== PF3D7_1366300, Uncharacterized protein, Plasmodium falciparum ==

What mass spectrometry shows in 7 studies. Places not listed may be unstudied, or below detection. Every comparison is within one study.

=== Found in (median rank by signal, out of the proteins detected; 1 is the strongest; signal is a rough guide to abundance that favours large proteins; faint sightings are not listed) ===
  cultured cells	no. 1200 of 3800 (2 studies, 950 to 1500)
  asexual blood stage (Plasmodium falciparum with Homo sapiens)	no. 1700 of 5900 (1 study)
  cultured cells (Plasmodium falciparum with Homo sapiens)	no. 1200 of 2500 (1 study)
  gametocytes	no. 1600 of 3300 (2 studies, 1500 to 1800)

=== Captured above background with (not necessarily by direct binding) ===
  PHD2-GFP pull-down vs control beads, in GFP-trap pull-downs from nuclear extract of mixed-stage asexual Plasmodium falciparum 3D7 parasites: 2.1× (n=4)
  PF3D7_1225200-GFP pull-down vs control beads, in GFP-trap pull-downs from nuclear extract of mixed-stage asexual Plasmodium falciparum 3D7 parasites: 2.9× (n=4)
  PfSAMS-GFP-BirA pull-down vs wild-type NF54 control pull-down, in streptavidin pull-downs from schizont-stage Plasmodium falciparum NF54 parasites cultured in human erythrocytes: quantified only in PfSAMS BioID (n=3)